== Rattus norvegicus Arpp19, cAMP-regulated phosphoprotein 19 [Q712U5] ==

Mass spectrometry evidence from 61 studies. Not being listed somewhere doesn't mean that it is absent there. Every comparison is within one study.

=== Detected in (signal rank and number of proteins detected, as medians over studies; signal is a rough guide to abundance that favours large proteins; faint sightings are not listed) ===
• heart primordium: #990 of 7200 (1 study)
• spleen: #620 of 2600 (1 study)
• PC12 cells: #720 of 3600 (3 studies, 240 to 1100)
• primitive heart tube: #1300 of 7100 (1 study)
• brain: #820 of 2800 (6 studies, 460 to 1300)
• lung: #1100 of 5100 (3 studies, 960 to 3300)
• nucleus accumbens: #1300 of 5900 (2 studies, 740 to 1900)
• kidney: #1400 of 5100 (5 studies, 1300 to 2900)
• heart: #1200 of 3200 (8 studies, middle half 830 to 1900)
• glomerulus: #1700 of 6200 (1 study)
• testis: #1200 of 3000 (4 studies, 940 to 2800)
• cultured neuronal cells: #1800 of 6300 (1 study)
• submandibular gland: #1500 of 4700 (1 study)
• bone marrow mesenchymal stromal cells: #2000 of 7300 (1 study)
• skeletal muscle: #1200 of 2600 (2 studies, 750 to 1700)
• left ventricle: #1800 of 5400 (1 study)
• INS-1 cells: #1700 of 4600 (1 study)
• spinal cord: #2000 of 6200 (3 studies, 1400 to 3400)
• heart left ventricle: #1500 of 3600 (2 studies, 1400 to 1500)
• right ventricle: #1900 of 5300 (1 study)
• muscle: #990 of 1400 (1 study)
• left atrium: #2100 of 5600 (1 study)
• medial prefrontal cortex: #1900 of 4500 (1 study)
• kidney tubules: #2200 of 5900 (1 study)
• right atrium: #2200 of 5700 (1 study)
• visual cortex: #1300 of 1900 (1 study)
• cardiomyocytes: #1900 of 4000 (3 studies, 890 to 3000)
• cardiac fibroblasts: #1600 of 2800 (1 study)
• frontal cortex: #2400 of 5800 (2 studies, 820 to 4000)
• neocortex: #1800 of 3300 (1 study)
• hippocampus: #2600 of 6800 (4 studies, 1600 to 3900)
• cerebellar white matter: #2300 of 4900 (1 study)
• neurointermediate lobe of pituitary: #2900 of 7400 (2 studies, 2400 to 3400)
• cortical neurons: #2300 of 4700 (1 study)
• astrocytes: #2200 of 3700 (1 study)
• INS-1 832/13 cells: #2100 of 3200 (1 study)
• RCS cells: #2100 of 3400 (1 study)
• lateral septum: #2300 of 3800 (1 study)
• liver: #2300 of 3500 (8 studies, middle half 1300 to 2600)
• trigeminal ganglion: #2900 of 4800 (1 study)
• cerebellum molecular layer: #3100 of 5100 (1 study)
• INS-1E cells: #4600 of 10000 (1 study)

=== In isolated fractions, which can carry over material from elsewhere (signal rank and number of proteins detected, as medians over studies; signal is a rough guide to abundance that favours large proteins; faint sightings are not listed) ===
• INS-1E cells, cytoplasm: #1400 of 6800 (1 study)

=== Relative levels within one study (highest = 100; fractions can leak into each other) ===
• brain 100, spleen 93, heart 89, skeletal muscle 73, down to kidney 32
• skeletal muscle 100, testis 58, kidney 55, lung 41
• fractions of INS-1E cells: cytoplasm 100, whole 13

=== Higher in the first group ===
• 7-day myotubes vs undifferentiated myoblasts — membrane-enriched fraction of rat L6 myoblast cell line differentiated into myotubes — 1.4x (n=3)
• ZSF1 obese HFpEF vs WKY control — liver of rats — 2.3x (n=5)

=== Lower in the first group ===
• Torin1 vs untreated, Fam134a/b/c triple knockout — rat RCS chondrosarcoma cells — 1.7x (n=4)

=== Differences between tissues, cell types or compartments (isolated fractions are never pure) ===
• defect callus with scaffold vs contralateral bone, diabetic rats, 21 days — femoral bone tissue of rats — 2.7x higher (n=4)
• cytoplasm vs total lysate — Rattus norvegicus INS-1E cells — 5.3x higher (n=3)
• nucleus vs total lysate — Rattus norvegicus INS-1E cells — quantified only in total (n=3)
• liver vs brain — Rattus norvegicus — 2.5x lower (n=8, technical repeats)
• leg muscle vs kidney — Rattus norvegicus — 1.9x higher (n=4)
• testis vs liver — Rattus norvegicus — 1.8x higher (n=3)

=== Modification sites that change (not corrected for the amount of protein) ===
• S10 phosphorylation (Q712U5): hyperosmotic stress vs untreated — differentiated rat L6 myotubes — 3.1x higher (n=3)
• S104 phosphorylation (Q712U5): DNP vs untreated — differentiated rat L6 myotubes — 4.6x higher (n=4)
• S104 phosphorylation (Q712U5): hyperosmotic stress vs untreated — differentiated rat L6 myotubes — 8.4x higher (n=3)
• S2 phosphorylation (Q712U5): DNP vs untreated — differentiated rat L6 myotubes — 3x lower (n=4)
• S2 phosphorylation (Q712U5): aripiprazole vs untreated — differentiated rat L6 myotubes — 2.4x lower (n=4)
• S2 phosphorylation (Q712U5): thapsigargin vs untreated — differentiated rat L6 myotubes — 4.7x higher (n=4)
• S2 phosphorylation (Q712U5): hyperosmotic stress vs untreated — differentiated rat L6 myotubes — 2.3x higher (n=3)
• S62 phosphorylation (Q712U5): myocardial hypertrophy and fibrosis model vs control — rat cardiac cells in an in vitro model of myocardial hypertrophy and fibrosis — 2.2x lower (n=3)